Title: lvs1 Beige protein homolog 1, Schizosaccharomyces pombe [Q7LKZ7]

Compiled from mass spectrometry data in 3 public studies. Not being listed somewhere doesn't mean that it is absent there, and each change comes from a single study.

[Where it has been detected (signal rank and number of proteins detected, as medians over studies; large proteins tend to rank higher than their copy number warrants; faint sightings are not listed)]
- cultured cells — no. 1300 of 3000 (2 studies, 730 to 1900)

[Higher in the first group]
- phosphate-free medium for 8 h vs before starvation, in Schizosaccharomyces pombe whole-cell lysates: 1.4-fold
- phosphate-free medium for 12 h vs before starvation, in Schizosaccharomyces pombe whole-cell lysates: 1.5-fold
- phosphate-free medium for 24 h vs before starvation, in Schizosaccharomyces pombe whole-cell lysates: 1.7-fold

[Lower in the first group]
- thiamine (5 h, slp1 repression) vs 0 h, in fission yeast p41-nmt1:slp1 cells grown in EMM: 1.7-fold (n=4)
- thiamine (6 h, slp1 repression) vs 0 h, in fission yeast p41-nmt1:slp1 cells grown in EMM: 1.5-fold (n=4)